Title: BT_1197 (RNA polymerase ECF-type sigma factor) in Bacteroides thetaiotaomicron

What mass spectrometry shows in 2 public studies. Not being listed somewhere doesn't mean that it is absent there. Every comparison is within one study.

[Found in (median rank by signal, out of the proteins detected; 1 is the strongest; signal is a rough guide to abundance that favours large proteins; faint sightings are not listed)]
  cultured cells	rank 1100 of 1900 (1 study)

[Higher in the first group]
  BT1221 (G6PDH) deletion vs wild type — whole cells of Bacteroides thetaiotaomicron VPI-5482 — 8.3x (n=6)
  rokA (glucokinase) deletion vs wild type — whole cells of Bacteroides thetaiotaomicron VPI-5482 — 21x (n=5)
  rokA deletion in ppGpp0 background vs ppGpp0 alone — whole cells of Bacteroides thetaiotaomicron VPI-5482 — 5.5x (n=6)

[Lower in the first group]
  soy protein vs glucose as sole carbon source — Bacteroides thetaiotaomicron VPI-5482 cultures in minimal medium — quantified only in Glucose (n=3)